**Chlorocebus sabaeus NSMCE1 – NSE1 homolog, SMC5-SMC6 complex component**

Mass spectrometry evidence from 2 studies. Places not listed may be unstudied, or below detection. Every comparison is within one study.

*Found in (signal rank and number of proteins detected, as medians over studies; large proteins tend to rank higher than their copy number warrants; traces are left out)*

Vero E6 cells: no. 2900 of 6100 (1 study)
Vero E6 cells (Chlorocebus sabaeus with Severe acute respiratory syndrome coronavirus 2): no. 3200 of 6100 (1 study)
COS-7 cells: no. 5000 of 7900 (1 study)